== S100B, Protein S100-B in Bos taurus ==

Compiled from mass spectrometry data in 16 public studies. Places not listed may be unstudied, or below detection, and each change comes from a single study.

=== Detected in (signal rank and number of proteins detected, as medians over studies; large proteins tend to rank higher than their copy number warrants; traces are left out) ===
- vitreous humor — #61 of 1200 (1 study)
- submandibular gland — #250 of 3100 (1 study)
- testis — #340 of 4400 (1 study)
- cerebral cortex — #260 of 1200 (1 study)
- foodcrust — #140 of 230 (1 study)
- arcuate nucleus — #670 of 4300 (1 study)
- anterior pituitary — #730 of 3800 (1 study)
- skeletal muscle — #390 of 940 (1 study)
- rumen wall — #330 of 560 (1 study)
- embryo — #890 of 1700 (1 study)
- 4-6 cell embryo — #1100 of 1600 (1 study)
- granulosa cells — #2100 of 4100 (1 study)

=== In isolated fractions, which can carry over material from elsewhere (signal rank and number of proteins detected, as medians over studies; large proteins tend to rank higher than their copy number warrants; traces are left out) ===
- vitreous humor, extracellular vesicles — #36 of 970 (1 study)
- retinal rod outer segment discs, soluble fraction — #19 of 140 (1 study)
- rod outer segments, membranes — #90 of 2900 (1 study)
- milk, extracellular vesicles — #85 of 500 (1 study)
- retinal rod outer segment discs, membranes — #110 of 380 (1 study)

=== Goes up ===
- estrous cycle day 8-12 vs day 5-7 [corpus luteum of German Fleckvieh dairy cows]: 2.9-fold (n=8)